## CHURC1 (Protein Churchill), Gallus gallus

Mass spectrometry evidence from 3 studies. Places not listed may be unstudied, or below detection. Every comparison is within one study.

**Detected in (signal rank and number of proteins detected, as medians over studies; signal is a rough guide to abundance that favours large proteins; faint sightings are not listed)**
- egg tooth: no. 640 of 1400 (1 study)
- upper beak epithelium: no. 970 of 1500 (1 study)
- DT40 cells: no. 3400 of 6100 (1 study)

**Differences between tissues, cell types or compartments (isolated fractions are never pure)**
- Gallus gallus | egg tooth vs upper beak epithelium | 2.9x higher (n=3)
- Gallus gallus embryo cells | migrasomes (collagen) vs cell body | 3.2x lower (n=3)
- Gallus gallus embryo cells | migrasomes (trypsin) vs cell body | 3.5x lower (n=2)